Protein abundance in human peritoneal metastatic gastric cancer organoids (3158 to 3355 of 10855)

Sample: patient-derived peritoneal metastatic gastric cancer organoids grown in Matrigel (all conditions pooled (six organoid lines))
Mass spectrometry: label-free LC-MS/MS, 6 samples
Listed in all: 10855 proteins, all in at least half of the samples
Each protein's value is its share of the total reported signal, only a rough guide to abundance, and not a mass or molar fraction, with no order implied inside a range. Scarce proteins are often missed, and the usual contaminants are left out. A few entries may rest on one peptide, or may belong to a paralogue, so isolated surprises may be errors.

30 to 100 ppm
gene name	protein id	description
ACOT11	Q8WXI4	Acyl-coenzyme A thioesterase 11
AFG2A	Q8NB90	ATPase family gene 2 protein homolog A
AGO2	Q9UKV8	Protein argonaute-2
AKAP17A	Q02040	A-kinase anchor protein 17A
AMOT	Q4VCS5	Angiomotin
AMOTL2	Q9Y2J4	Angiomotin-like protein 2
ANKS1B	Q7Z6G8	Ankyrin repeat and sterile alpha motif domain-containing protein 1B
ANP32E	Q9BTT0	Acidic leucine-rich nuclear phosphoprotein 32 family member E
APC	P25054	Adenomatous polyposis coli protein
ARFGAP1	Q8N6T3	ADP-ribosylation factor GTPase-activating protein 1
ARHGAP17	Q68EM7	Rho GTPase-activating protein 17
ARL2	P36404	ADP-ribosylation factor-like protein 2
ARL5B	Q96KC2	ADP-ribosylation factor-like protein 5B
ATP5MC2	Q06055	ATP synthase F(0) complex subunit C2, mitochondrial
ATRX	P46100	Transcriptional regulator ATRX
BABAM2	Q9NXR7	BRISC and BRCA1-A complex member 2
BCL7B	Q9BQE9	B-cell CLL/lymphoma 7 protein family member B
BRD4	O60885	Bromodomain-containing protein 4
C19orf53	Q9UNZ5	Leydig cell tumor 10 kDa protein homolog
CBX1	P83916	Chromobox protein homolog 1
CCDC51	Q96ER9	Mitochondrial potassium channel
CCDC7	Q96M83	Coiled-coil domain-containing protein 7
CD58	P19256	Lymphocyte function-associated antigen 3
CDC42BPA	Q5VT25	Serine/threonine-protein kinase MRCK alpha
CEBPZ	Q03701	CCAAT/enhancer-binding protein zeta
CEMIP2	Q9UHN6	Cell surface hyaluronidase CEMIP2
CENPV	Q7Z7K6	Centromere protein V
COG4	Q9H9E3	Conserved oligomeric Golgi complex subunit 4
COL4A5	P29400	Collagen alpha-5(IV) chain
COPS8	Q99627	COP9 signalosome complex subunit 8
CRNKL1	Q9BZJ0	Crooked neck-like protein 1
CRYBG1	Q9Y4K1	Beta/gamma crystallin domain-containing protein 1
CSNK1G3	Q9Y6M4	Casein kinase I isoform gamma-3
CUL5	Q93034	Cullin-5
CUTA	O60888	Protein CutA
DCPS	Q96C86	m7GpppX diphosphatase
DCTN4	Q9UJW0	Dynactin subunit 4
DCUN1D1	Q96GG9	DCN1-like protein 1
DDAH2	O95865	Putative hydrolase DDAH2
DHTKD1	Q96HY7	2-oxoadipate dehydrogenase complex component E1
DIAPH2	O60879	Protein diaphanous homolog 2
DIDO1	Q9BTC0	Death-inducer obliterator 1
DNTTIP2	Q5QJE6	Deoxynucleotidyltransferase terminal-interacting protein 2
DOCK5	Q9H7D0	Dedicator of cytokinesis protein 5
DRG2	P55039	Developmentally-regulated GTP-binding protein 2
ECHDC1	Q9NTX5	Ethylmalonyl-CoA decarboxylase
EFL1	Q7Z2Z2	Elongation factor-like GTPase 1
EIF4E2	O60573	Eukaryotic translation initiation factor 4E type 2
ELMO3	Q96BJ8	Engulfment and cell motility protein 3
EPN1	Q9Y6I3	Epsin-1
EVPL	Q92817	Envoplakin
EXOC3	O60645	Exocyst complex component 3
EXOC7	Q9UPT5	Exocyst complex component 7
F3	P13726	Tissue factor
FECH	P22830	Ferrochelatase, mitochondrial
GAK	O14976	Cyclin-G-associated kinase
GALNT5	Q7Z7M9	Polypeptide N-acetylgalactosaminyltransferase 5
GIT1	Q9Y2X7	ARF GTPase-activating protein GIT1
GNAQ	P50148	Guanine nucleotide-binding protein G(q) subunit alpha
GPT2	Q8TD30	Alanine aminotransferase 2
GSK3B	P49841	Glycogen synthase kinase-3 beta
GTPBP1	O00178	GTP-binding protein 1
GTPBP6	O43824	Putative GTP-binding protein 6
H6PD	O95479	GDH/6PGL endoplasmic bifunctional protein
HSPBP1	Q9NZL4	Hsp70-binding protein 1
HTRA2	O43464	Serine protease HTRA2, mitochondrial
IGF2BP1	Q9NZI8	Insulin-like growth factor 2 mRNA-binding protein 1
INTS1	Q8N201	Integrator complex subunit 1
ISG20	Q96AZ6	Interferon-stimulated gene 20 kDa protein
ISOC2	Q96AB3	Isochorismatase domain-containing protein 2
ITPRID2	P28290	Protein ITPRID2
KMT2D	O14686	Histone-lysine N-methyltransferase 2D
KPNA1	P52294	Importin subunit alpha-5
LANCL1	O43813	Glutathione S-transferase LANCL1
LITAF	Q99732	Lipopolysaccharide-induced tumor necrosis factor-alpha factor
LPCAT4	Q643R3	Lysophospholipid acyltransferase LPCAT4
LRRC8A	Q8IWT6	Volume-regulated anion channel subunit LRRC8A
LSM1	O15116	U6 snRNA-associated Sm-like protein LSm1
MEPCE	Q7L2J0	7SK snRNA methylphosphate capping enzyme
METTL1	Q9UBP6	tRNA (guanine-N(7)-)-methyltransferase
MGAT5	Q09328	Alpha-1,6-mannosylglycoprotein 6-beta-N-acetylglucosaminyltransferase A
MIDEAS	Q6PJG2	Mitotic deacetylase-associated SANT domain protein
MMP14	P50281	Matrix metalloproteinase-14
MPHOSPH10	O00566	U3 small nucleolar ribonucleoprotein protein MPP10
MRM1	Q6IN84	rRNA methyltransferase 1, mitochondrial
MRM3	Q9HC36	rRNA methyltransferase 3, mitochondrial
MRPL35	Q9NZE8	Large ribosomal subunit protein bL35m
MRPS21	P82921	Small ribosomal subunit protein bS21m
MSLN	Q13421	Mesothelin
MTPAP	Q9NVV4	Poly(A) RNA polymerase, mitochondrial
MVD	P53602	Diphosphomevalonate decarboxylase
NCAPH	Q15003	Condensin complex subunit 2
NCK2	O43639	Cytoplasmic protein NCK2
NELFA	Q9H3P2	Negative elongation factor A
NFIC	P08651	Nuclear factor 1 C-type
NFU1	Q9UMS0	NFU1 iron-sulfur cluster scaffold homolog, mitochondrial
NFYC	Q13952	Nuclear transcription factor Y subunit gamma
NIF3L1	Q9GZT8	NIF3-like protein 1
NKRF	O15226	NF-kappa-B-repressing factor
NLRC4	Q9NPP4	NLR family CARD domain-containing protein 4
NOL10	Q9BSC4	Nucleolar protein 10
NOP53	Q9NZM5	Ribosome biogenesis protein NOP53
NT5DC2	Q9H857	5'-nucleotidase domain-containing protein 2
NUDT16L1	Q9BRJ7	Tudor-interacting repair regulator protein
NUDT4	Q9NZJ9	Diphosphoinositol polyphosphate phosphohydrolase 2
NUDT9	Q9BW91	ADP-ribose pyrophosphatase, mitochondrial
ODR4	Q5SWX8	Protein odr-4 homolog
OS9	Q13438	Protein OS-9
OSBPL1A	Q9BXW6	Oxysterol-binding protein-related protein 1
OSBPL3	Q9H4L5	Oxysterol-binding protein-related protein 3
OTOF	Q9HC10	Otoferlin
OXSM	Q9NWU1	3-oxoacyl-[acyl-carrier-protein] synthase, mitochondrial
PAK1IP1	Q9NWT1	p21-activated protein kinase-interacting protein 1
PAK4	O96013	Serine/threonine-protein kinase PAK 4
PAPOLA	P51003	Poly(A) polymerase alpha
PCOLCE	Q15113	Procollagen C-endopeptidase enhancer 1
PDCD4	Q53EL6	Programmed cell death protein 4
PFDN5	Q99471	Prefoldin subunit 5
PGPEP1	Q9NXJ5	Pyroglutamyl-peptidase 1
PLA2G15	Q8NCC3	Lysosomal phospholipase A and acyltransferase
PLAA	Q9Y263	Phospholipase A-2-activating protein
PLEKHA6	Q9Y2H5	Pleckstrin homology domain-containing family A member 6
POLB	P06746	DNA polymerase beta
POLR1G	O15446	DNA-directed RNA polymerase I subunit RPA34
PPM1B	O75688	Protein phosphatase 1B
PPP4C	P60510	Serine/threonine-protein phosphatase 4 catalytic subunit
PPP4R3A	Q6IN85	Serine/threonine-protein phosphatase 4 regulatory subunit 3A
PRKCD	Q05655	Protein kinase C delta type
PRPSAP2	O60256	Phosphoribosyl pyrophosphate synthase-associated protein 2
PSME4	Q14997	Proteasome activator complex subunit 4
PTGR3	Q8N4Q0	Prostaglandin reductase 3
PTTG1IP	P53801	Pituitary tumor-transforming gene 1 protein-interacting protein
PUDP	Q08623	Pseudouridine-5'-phosphatase
PUM1	Q14671	Pumilio homolog 1
PURB	Q96QR8	Transcriptional regulator protein Pur-beta
QPCTL	Q9NXS2	Glutaminyl-peptide cyclotransferase-like protein
QRICH2	Q9H0J4	Glutamine-rich protein 2
QSOX2	Q6ZRP7	Sulfhydryl oxidase 2
RAB3B	P20337	Ras-related protein Rab-3B
RAB5A	P20339	Ras-related protein Rab-5A
RAB8B	Q92930	Ras-related protein Rab-8B
RABGGTA	Q92696	Geranylgeranyl transferase type-2 subunit alpha
RABIF	P47224	Guanine nucleotide exchange factor MSS4
RACGAP1	Q9H0H5	Rac GTPase-activating protein 1
RAD23A	P54725	UV excision repair protein RAD23 homolog A
RBMXL1	Q96E39	RNA binding motif protein, X-linked-like-1
RCOR1	Q9UKL0	REST corepressor 1
RDH13	Q8NBN7	Retinol dehydrogenase 13
RFC3	P40938	Replication factor C subunit 3
RIPK1	Q13546	Receptor-interacting serine/threonine-protein kinase 1
RNF185	Q96GF1	E3 ubiquitin-protein ligase RNF185
RPF1	Q9H9Y2	Ribosome production factor 1
SCAMP4	Q969E2	Secretory carrier-associated membrane protein 4
SCIN	Q9Y6U3	Scinderin
SEPHS2	Q99611	Selenide, water dikinase 2
SH3PXD2B	A1X283	SH3 and PX domain-containing protein 2B
SIN3A	Q96ST3	Paired amphipathic helix protein Sin3a
SLC25A12	O75746	Electrogenic aspartate/glutamate antiporter SLC25A12, mitochondrial
SLC25A15	Q9Y619	Mitochondrial ornithine transporter 1
SLC39A11	Q8N1S5	Zinc transporter ZIP11
SMNDC1	O75940	Survival of motor neuron-related-splicing factor 30
SNAP29	O95721	Synaptosomal-associated protein 29
SP100	P23497	Nuclear autoantigen Sp-100
SPECC1	Q5M775	Cytospin-B
STAMBPL1	Q96FJ0	AMSH-like protease
STX5	Q13190	Syntaxin-5
SULT1C2	O00338	Sulfotransferase 1C2
TAOK3	Q9H2K8	Serine/threonine-protein kinase TAO3
TARS2	Q9BW92	Threonine--tRNA ligase, mitochondrial
TBC1D15	Q8TC07	TBC1 domain family member 15
TCIRG1	Q13488	V-type proton ATPase 116 kDa subunit a 3
TEAD1	P28347	Transcriptional enhancer factor TEF-1
THBS1	P07996	Thrombospondin-1
TIA1	P31483	Cytotoxic granule associated RNA binding protein TIA1
TIMM17B	O60830	Mitochondrial import inner membrane translocase subunit Tim17-B
TMEM238	C9JI98	Transmembrane protein 238
TMEM45B	Q96B21	Transmembrane protein 45B
TMTC3	Q6ZXV5	Protein O-mannosyl-transferase TMTC3
TP53BP1	Q12888	TP53-binding protein 1
TSPAN15	O95858	Tetraspanin-15
UBASH3B	Q8TF42	Ubiquitin-associated and SH3 domain-containing protein B
UBE2O	Q9C0C9	(E3-independent) E2 ubiquitin-conjugating enzyme
UBE3A	Q05086	Ubiquitin-protein ligase E3A
UBLCP1	Q8WVY7	Ubiquitin-like domain-containing CTD phosphatase 1
UPF2	Q9HAU5	Regulator of nonsense transcripts 2
UQCC2	Q9BRT2	Ubiquinol-cytochrome c reductase complex assembly factor 2
USP15	Q9Y4E8	Ubiquitin carboxyl-terminal hydrolase 15
UTP11	Q9Y3A2	Probable U3 small nucleolar RNA-associated protein 11
UTP4	Q969X6	U3 small nucleolar RNA-associated protein 4 homolog
UTP6	Q9NYH9	U3 small nucleolar RNA-associated protein 6 homolog
VAC14	Q08AM6	Protein VAC14 homolog
VAMP7	P51809	Vesicle-associated membrane protein 7
VPS25	Q9BRG1	Vacuolar protein-sorting-associated protein 25
VWA8	A3KMH1	von Willebrand factor A domain-containing protein 8
WASL	O00401	Actin nucleation-promoting factor WASL
WDR26	Q9H7D7	WD repeat-containing protein 26
WDR75	Q8IWA0	WD repeat-containing protein 75
ZC3H11A	O75152	Zinc finger CCCH domain-containing protein 11A